## Bos taurus NUDT21 – Cleavage and polyadenylation specificity factor subunit 5 [Q3ZCA2]

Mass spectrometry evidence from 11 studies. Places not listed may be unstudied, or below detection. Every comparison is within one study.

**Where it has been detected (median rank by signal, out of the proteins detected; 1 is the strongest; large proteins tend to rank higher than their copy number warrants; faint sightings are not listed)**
  MDBK cells — no. 600 of 3100 (1 study)
  MDBK cells (Bos taurus with Caprine alphaherpesvirus 1) — no. 600 of 3100 (1 study)
  blastocyst — no. 770 of 2300 (1 study)
  anterior pituitary — no. 1100 of 3800 (1 study)
  myoblasts — no. 1300 of 4800 (1 study)
  granulosa cells — no. 1300 of 4100 (1 study)
  rumen epithelium — no. 1200 of 3000 (1 study)
  kidney — no. 1700 of 5200 (1 study)
  submandibular gland — no. 1500 of 3100 (1 study)
  cumulus cells — no. 1300 of 2100 (1 study)
  testis — no. 2500 of 4400 (1 study)

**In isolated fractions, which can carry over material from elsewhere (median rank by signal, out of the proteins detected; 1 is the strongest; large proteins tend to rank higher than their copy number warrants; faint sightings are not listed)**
  endometrium, decellularized extracellular matrix — no. 280 of 1900 (1 study)
  oviduct, decellularized extracellular matrix — no. 430 of 2500 (1 study)
  ovarian medulla, decellularized extracellular matrix — no. 480 of 2200 (1 study)